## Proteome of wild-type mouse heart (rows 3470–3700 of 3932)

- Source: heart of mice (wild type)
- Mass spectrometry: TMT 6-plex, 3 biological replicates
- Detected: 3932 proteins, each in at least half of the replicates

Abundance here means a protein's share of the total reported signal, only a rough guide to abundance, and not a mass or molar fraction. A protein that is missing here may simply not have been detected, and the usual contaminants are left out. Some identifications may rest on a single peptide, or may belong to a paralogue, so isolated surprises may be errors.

- Cox10: 6.8 ppm
- Pgrmc1: 6.8 ppm
- Rbmx: 6.8 ppm
- Pomt1: 6.7 ppm
- Fitm1: 6.7 ppm
- Dnajc25: 6.7 ppm
- Serf1: 6.7 ppm
- Gm5580: 6.7 ppm
- Zdhhc17: 6.7 ppm
- Ift20: 6.7 ppm
- Apex1: 6.7 ppm
- Nucb2: 6.7 ppm
- Fhip2a: 6.7 ppm
- Amdhd2: 6.6 ppm
- Epm2a: 6.6 ppm
- Adcy10: 6.6 ppm
- Cnot3: 6.6 ppm
- Nectin2: 6.6 ppm
- Ppp1r3d: 6.6 ppm
- Gnb5: 6.6 ppm
- Nrd1: 6.6 ppm
- Atp6v0a1: 6.5 ppm
- Ipo4: 6.5 ppm
- Alg3: 6.5 ppm
- Igfals: 6.5 ppm
- Plcg2: 6.5 ppm
- Hacd2: 6.5 ppm
- Atp6v1d: 6.5 ppm
- Slc43a1: 6.5 ppm
- Tmem35a: 6.5 ppm
- Dmac2: 6.4 ppm
- Rasa1: 6.4 ppm
- Tbk1: 6.4 ppm
- Stard13: 6.4 ppm
- Clcc1: 6.4 ppm
- Scly: 6.4 ppm
- Slain2: 6.4 ppm
- Sparcl1: 6.4 ppm
- Dpysl4: 6.4 ppm
- Col5a3: 6.4 ppm
- Exosc4: 6.4 ppm
- Akt2: 6.4 ppm
- Rpe: 6.3 ppm
- Ighv1-72: 6.3 ppm
- Scpep1: 6.3 ppm
- Ppp1r8: 6.3 ppm
- Best3: 6.3 ppm
- Mtatp6: 6.3 ppm
- Agfg1: 6.3 ppm
- Tmem160: 6.3 ppm
- Zfand6: 6.3 ppm
- Dennd5a: 6.3 ppm
- Hpcal1: 6.3 ppm
- Dock1: 6.2 ppm
- Cep162: 6.2 ppm
- Fbln1: 6.2 ppm
- Acot8: 6.2 ppm
- Rel: 6.2 ppm
- Slc12a4: 6.2 ppm
- Dpm1: 6.2 ppm
- Serpinf1: 6.1 ppm
- Ldah: 6.1 ppm
- Trappc4: 6.1 ppm
- Atp8a1: 6.1 ppm
- Lyrm2: 6.1 ppm
- Sdf2: 6.1 ppm
- Hspbp1: 6.1 ppm
- Usp24: 6 ppm
- Steap3: 6 ppm
- Ccdc6: 6 ppm
- Sntb2: 6 ppm
- Atxn2l: 5.9 ppm
- Agfg2: 5.9 ppm
- Stmn2: 5.9 ppm
- Nhp2: 5.9 ppm
- Ccs: 5.9 ppm
- Setd6: 5.9 ppm
- Mtnd4l: 5.9 ppm
- Gm10320: 5.9 ppm
- Eif2b4: 5.9 ppm
- Hcls1: 5.8 ppm
- Cox14: 5.8 ppm
- 1700023F06Rik: 5.8 ppm
- Ctsl: 5.8 ppm
- Sorl1: 5.7 ppm
- Scn7a: 5.7 ppm
- Ppp1r14a: 5.7 ppm
- Plbd2: 5.7 ppm
- Gm13212: 5.7 ppm
- Pgm2: 5.7 ppm
- Pef1: 5.7 ppm
- Zfp777: 5.6 ppm
- Atp2a3: 5.6 ppm
- Pofut1: 5.6 ppm
- Mapkapk3: 5.6 ppm
- Eif2d: 5.6 ppm
- Phf2: 5.6 ppm
- Gfpt1: 5.6 ppm
- Dus3l: 5.6 ppm
- Fam220a: 5.5 ppm
- Inpp5k: 5.5 ppm
- Exog: 5.5 ppm
- Ralgapb: 5.5 ppm
- Q922M7 Ashwin: 5.4 ppm
- Tfcp2: 5.4 ppm
- Smarca5: 5.4 ppm
- Igtp: 5.4 ppm
- Ctnnbl1: 5.4 ppm
- Dnajc13: 5.3 ppm
- Slc7a1: 5.3 ppm
- Wdr13: 5.3 ppm
- Btnl9: 5.3 ppm
- Sclt1: 5.3 ppm
- Mkln1: 5.3 ppm
- Aida: 5.3 ppm
- Tmem38b: 5.3 ppm
- Eif4ebp1: 5.2 ppm
- Inpp4b: 5.2 ppm
- Nudcd2: 5.2 ppm
- RO60: 5.2 ppm
- Myh8: 5.2 ppm
- Cfhr2: 5.2 ppm
- Drap1: 5.2 ppm
- Rcn2: 5.2 ppm
- Sf3b4: 5.2 ppm
- Pde12: 5.2 ppm
- Calcoco1: 5.1 ppm
- Hnmt: 5.1 ppm
- Blk: 5.1 ppm
- Ifit3b: 5.1 ppm
- Trip6: 5.1 ppm
- Slc29a1: 5.1 ppm
- Reep1: 5.1 ppm
- Zc3h18: 5.1 ppm
- Mms19: 5 ppm
- Ssr4: 5 ppm
- Cfdp1: 5 ppm
- Lyz2: 5 ppm
- Ddx39a: 5 ppm
- Gcc2: 5 ppm
- Ctsf: 5 ppm
- Pttg1ip: 5 ppm
- Pithd1: 4.9 ppm
- Sptbn2: 4.9 ppm
- Ythdf2: 4.9 ppm
- Klc1: 4.9 ppm
- Ntmt1: 4.9 ppm
- Slc25a10: 4.9 ppm
- Aldh1l1: 4.9 ppm
- Stradb: 4.9 ppm
- Serpina3g: 4.9 ppm
- Dnajc15: 4.8 ppm
- Btd: 4.8 ppm
- Ptrhd1: 4.8 ppm
- Tnpo2: 4.8 ppm
- Cdk18: 4.8 ppm
- Ddo: 4.8 ppm
- Uba6: 4.8 ppm
- Pstpip2: 4.7 ppm
- Smap2: 4.7 ppm
- Sik3: 4.7 ppm
- Pm20d1: 4.7 ppm
- Smarca4: 4.7 ppm
- Atat1: 4.7 ppm
- Ptdss1: 4.7 ppm
- Pdha2: 4.7 ppm
- Khdc4: 4.7 ppm
- Agt: 4.7 ppm
- Pex7: 4.7 ppm
- Sp1: 4.6 ppm
- Psmg2: 4.6 ppm
- Creb5: 4.6 ppm
- Taok1: 4.6 ppm
- Arhgef10l: 4.6 ppm
- Ubac1: 4.6 ppm
- Copz1: 4.6 ppm
- Adgrl3: 4.6 ppm
- Sfxn4: 4.6 ppm
- Rabgap1: 4.6 ppm
- Iglc1: 4.5 ppm
- Eif6: 4.5 ppm
- Them6: 4.5 ppm
- Ptk2: 4.5 ppm
- Ppp3r1: 4.5 ppm
- C1qtnf9: 4.5 ppm
- 9030624J02Rik: 4.5 ppm
- Vamp8: 4.5 ppm
- Palm3: 4.4 ppm
- Cp: 4.4 ppm
- Pde4dip: 4.4 ppm
- Ipo9: 4.4 ppm
- Igkv3-3: 4.4 ppm
- Ggt5: 4.3 ppm
- Rabep1: 4.3 ppm
- Twsg1: 4.3 ppm
- Sirt7: 4.3 ppm
- Yipf5: 4.3 ppm
- Dennd4c: 4.3 ppm
- Vac14: 4.3 ppm
- D8Ertd738e: 4.3 ppm
- Ppm1l: 4.3 ppm
- Zer1: 4.3 ppm
- Gvin1: 4.3 ppm
- Kcmf1: 4.2 ppm
- Nrip2: 4.2 ppm
- Plp2: 4.2 ppm
- Agtpbp1: 4.2 ppm
- Meox2: 4.2 ppm
- Bbx: 4.1 ppm
- Stk38: 4.1 ppm
- Grn: 4.1 ppm
- Serpina3m: 4.1 ppm
- Ranbp9: 4.1 ppm
- Pex16: 4.1 ppm
- Slc11a2: 4 ppm
- Pex39: 4 ppm
- Isoc2b: 4 ppm
- CEFIP: 4 ppm
- Larp1b: 4 ppm
- Dnajc16: 4 ppm
- Exoc2: 4 ppm
- Shmt1: 4 ppm
- Dad1: 4 ppm
- Ptn: 4 ppm
- Nup133: 3.9 ppm
- Esrra: 3.9 ppm
- Eipr1: 3.9 ppm
- Gnao1: 3.9 ppm
- Arhgap26: 3.9 ppm
- Tnni2: 3.9 ppm
- Osbpl11: 3.9 ppm